## DG 18:1_22:2

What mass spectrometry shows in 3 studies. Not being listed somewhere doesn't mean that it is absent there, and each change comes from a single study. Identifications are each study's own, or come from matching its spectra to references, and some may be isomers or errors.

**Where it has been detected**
• Abram cells (Canis lupus familiaris); 1 study
• Angus cells (Canis lupus familiaris); 1 study
• Bliley cells (Canis lupus familiaris); 1 study
• CML6M cells (Canis lupus familiaris); 1 study
• CMT12 cells (Canis lupus familiaris); 1 study
• CMT27 cells (Canis lupus familiaris); 1 study
• D17 cells (Canis lupus familiaris); 1 study
• DH82 cells (Canis lupus familiaris); 1 study
• Gracie cells (Canis lupus familiaris); 1 study
• HMPOS cells (Canis lupus familiaris); 1 study
• Jones cells (Canis lupus familiaris); 1 study
• Moresco cells (Canis lupus familiaris); 1 study
• OS24 cells (Canis lupus familiaris); 1 study
• OSA8 cells (Canis lupus familiaris); 1 study
• PARKS cells (Canis lupus familiaris); 1 study
• SB cells (Canis lupus familiaris); 1 study
• STSA-1 cells (Canis lupus familiaris); 1 study
• Tyler1 cells (Canis lupus familiaris); 1 study
• Tyler2 cells (Canis lupus familiaris); 1 study
• Yamane cells (Canis lupus familiaris); 1 study
• HEK293 cells (Homo sapiens); 1 study
• liver (Mus musculus); 1 study
• liver tumor (Mus musculus); 1 study